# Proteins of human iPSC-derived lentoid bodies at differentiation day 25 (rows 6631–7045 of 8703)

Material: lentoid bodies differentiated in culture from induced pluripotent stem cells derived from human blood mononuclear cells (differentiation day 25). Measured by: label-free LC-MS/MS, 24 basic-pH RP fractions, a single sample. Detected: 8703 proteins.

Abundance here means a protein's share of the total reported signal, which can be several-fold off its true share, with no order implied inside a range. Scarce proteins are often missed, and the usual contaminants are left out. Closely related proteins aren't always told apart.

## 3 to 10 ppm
- ABCA2
- ABCC10
- ABCC5
- ACVRL1
- ADAT3
- ADGRL1
- AFAP1L1
- AKAP7
- AKR1C2
- ALDH1A3
- ALOX15
- AMBRA1
- ANAPC13
- ANGPTL6
- ANKRD16
- ANKS3
- AP4M1
- APTX
- ARHGAP10
- ARID5B
- ARL6IP6
- ARRB2
- ASB9
- ATAD3B
- ATG2A
- ATP8A1
- B3GNT2
- BBS2
- BCL2L1
- BDH1
- BHLHE40
- BMPER
- BORCS5
- BRPF1
- BTN2A1
- BUD23
- C1QTNF6
- C7orf25
- CA14
- CBARP
- CC2D2A
- CCDC184
- CCNB1
- CCND3
- CCNT2
- CDK7
- CENPB
- CENPM
- CEP170B
- CERS1
- CERS6
- CHCHD1
- CIBAR1
- CKAP2
- CKS1B
- CLIC6
- CLK2
- CMC1
- COA5
- COMMD7
- COQ8A
- COQ8B
- CREB3L2
- CTSK
- CYHR1
- DCP2
- DENND4B
- DFFB
- DGCR8
- DHRSX
- DIXDC1
- DKK1
- DKK2
- DLG5
- DOCK11
- DOP1B
- DUSP11
- EDARADD
- EDRF1
- EEF1AKMT2
- EIF1B
- EIF4EBP1
- ELF2
- ELL
- EPC2
- EPSTI1
- ESPL1
- FAM89B
- FBN3
- FBXL12
- FBXL8
- FDX1
- FIG4
- FKRP
- FLCN
- FOSL2
- FXYD6
- GARRE1
- GGACT
- GOLPH3L
- GPATCH1
- GPR143
- GPRASP2
- GPRC5C
- GSTM5
- GYG2
- HAUS2
- HAX1
- HOXA11
- HSD17B7
- ID3
- IFNAR2
- ING3
- INPP5B
- INVS
- IP6K1
- IRF6
- ITPRIPL2
- JAM2
- KANSL1
- KAT6B
- KHDRBS2
- KIF1A
- KIF4B
- KNDC1
- LAPTM4A
- LMBRD2
- LPIN3
- LRP11
- MAP2K5
- MAPT
- MAST2
- MAZ
- MBNL2
- MCEE
- ME3
- MED13L
- MED18
- MEX3B
- MICOS13
- MIF4GD
- MINDY3
- MITD1
- MKRN2
- MMADHC
- MMP11
- MOB3A
- MPP2
- MRM3
- MRPL41
- MRPS18A
- MRRF
- MTARC2
- MTF2
- MTUS2
- NAA40
- NAB1
- NBEAL1
- NCOA1
- NCOA6
- NEDD9
- NFIB
- NFKBIE
- NFRKB
- NOM1
- NOVA2
- NTHL1
- OCC1
- OCLN
- P2RY1
- PAFAH2
- PAQR7
- PARL
- PARP2
- PCDH12
- PCDHA4
- PCDHGA10
- PCGF2
- PCNX3
- PCOLCE2
- PDCD2L
- PDK2
- PDSS2
- PEX10
- PEX12
- PGAP1
- PHETA1
- PHF10
- PHYKPL
- PIGG
- PIK3AP1
- PKNOX2
- PLK1
- PNMA8A
- PNPLA8
- POLE4
- POP4
- PPP1R13B
- PRKCA
- PSTPIP2
- PTAR1
- PTGDS
- PTOV1
- PTPRE
- PTPRN2
- PUS10
- RANGRF
- RARA
- RAVER2
- RBM47
- RFX3/RFX2
- RGPD5/RGPD8
- RGS19
- RLIG1
- RNF13
- RNF220
- RNF24
- RNFT1
- RPP21
- RPP25L
- RPS19BP1
- RRN3
- RTEL1
- S100A16
- SALL2
- SAT2
- SCAI
- SCAP
- SDCCAG8
- SEMA5A
- SEMA6A
- SERINC1
- SERPINE1
- SETD1B
- SGCD
- SH3BP2
- SH3RF1
- SH3RF3
- SIK3
- SIX5
- SLC38A1
- SLC7A6OS
- SLC7A7
- SLITRK4
- SMCR8
- SNUPN
- SNX29
- SOX8
- SPIN4
- SPON2
- SPRY2
- SRXN1
- ST3GAL4
- STC2
- STIM2
- STK35
- SULT1A1/SULT1A2
- SULT1E1
- SURF1
- SURF2
- SYK
- TAF3
- TAMM41
- TBX4
- TCF7L1
- TEKTL1
- TENM3
- TEPSIN
- TGOLN2
- THAP11
- TLE5
- TLR3
- TMEM104
- TMEM128
- TMEM256
- TMEM44
- TMPPE
- TNFRSF1A
- TNIP2
- TOM1L1
- TPPP3
- TPST2
- TRAF7
- TRAPPC2B/TRAPPC2
- TRIM13
- TRIT1
- TRMT10A
- TRO
- TSEN15
- TSHZ3
- TSPYL1
- TSTD1
- TTF2
- ULK1
- UPRT
- URGCP
- USP32
- UST
- VAV3
- VPS13A
- VPS13B
- VPS37C
- VTI1A
- WDCP
- WDR24
- WDR45
- WDSUB1
- WFDC2
- YAE1
- YIPF3
- ZBED4
- ZBTB21
- ZBTB33
- ZMYND11
- ZNF106
- ZNF112
- ZNF580
- ZNF800

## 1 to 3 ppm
- AKAP1
- ALMS1
- AMIGO2
- ARHGAP32
- BNIP2
- CAPN15
- CBR3
- CCDC28B
- CCDC92
- CDK2AP1
- CDK5RAP1
- CDKN1B
- CENPH
- CEP78
- CFAP418
- CHST12
- CMIP
- CNTLN
- COLEC10
- COQ10B
- CUEDC1
- DEF8
- DENND5B
- DNASE1L1
- DPM3
- DSTYK
- EFHD1
- ENTPD4
- EXOG
- FAM32A
- FIBIN
- GPR161
- GRIP1
- HLA-B
- ID1
- IFT52
- INO80
- KANK3
- KIAA0513
- KLF16
- LPCAT4
- MARCHF6
- MON1B
- MRPL54
- MTFP1
- NFATC3
- NOL8
- NUDT15
- PBK
- PCTP
- PDCD2
- PEX16
- PFKFB4
- PLXDC1
- PNPLA4
- POM121
- PRC1
- PROS1
- PRSS8
- RAD51AP1
- RASSF8
- RBMX2
- REXO1
- SAMD4A
- SERINC5
- SLC25A26
- SMPD2
- SPARCL1
- SPINT2
- SPON1
- SRFBP1
- STX10
- STXBP4
- SUCO
- SYTL2
- TCEA2
- TCEAL5
- TMEM126B
- TMEM200A
- TMEM222
- TMEM237
- TMT1B
- TUSC3
- UBE2E3
- UBE3B
- UVSSA
- VANGL1
- VMA12
- VRK3
- WARS2
- ZBTB1
- ZBTB9
- ZCCHC24
- ZFAND3
- ZFP64
- ZNF286A
- ZNFX1